== Bos taurus CADPS – Uncharacterized protein [F1MKZ3] ==

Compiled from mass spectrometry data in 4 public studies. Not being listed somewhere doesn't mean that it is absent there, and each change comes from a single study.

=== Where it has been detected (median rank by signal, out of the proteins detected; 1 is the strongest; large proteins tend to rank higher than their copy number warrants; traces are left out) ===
• arcuate nucleus | no. 210 of 4300 (1 study)
• anterior pituitary | no. 490 of 3800 (1 study)
• cerebral cortex | no. 410 of 1200 (1 study)
• vitreous humor | no. 690 of 1200 (1 study)

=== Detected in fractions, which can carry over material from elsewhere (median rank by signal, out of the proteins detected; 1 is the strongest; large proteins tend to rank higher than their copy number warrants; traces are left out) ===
• vitreous humor, extracellular vesicles | no. 170 of 970 (1 study)